**Ribitol 5-phosphate**

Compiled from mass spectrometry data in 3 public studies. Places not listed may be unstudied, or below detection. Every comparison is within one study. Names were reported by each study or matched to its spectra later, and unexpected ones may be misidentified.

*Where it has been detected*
* lung (Mus musculus) [1 study]
* kidney (Mus musculus) [1 study]
* liver (Rattus norvegicus) [1 study]

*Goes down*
* liver of female rats; involution day 6 vs lactation day 10: 1.7× (n=5)
* liver of female rats; involution day 8 vs lactation day 10: 1.6× (n=5)
* lung of adult male C57BL/6 mice; ischemic acute kidney injury (4 h) vs sham surgery (4 h): 1.6× (n=10)